**Homo sapiens MXD4 – Max dimerization protein 4**

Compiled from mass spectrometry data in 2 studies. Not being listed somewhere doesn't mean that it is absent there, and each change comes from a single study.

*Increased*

  palbociclib (24 h) vs DMSO, in human MM.1S multiple myeloma cells: 1.8x (n=2)
  YKL-06-102 (24 h) vs DMSO, in human MM.1S multiple myeloma cells: 2.2x (n=2)

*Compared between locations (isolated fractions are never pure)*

  nucleus vs cytosol, resting cells, in Homo sapiens CD4+ T cells: 6.7x higher (n=3)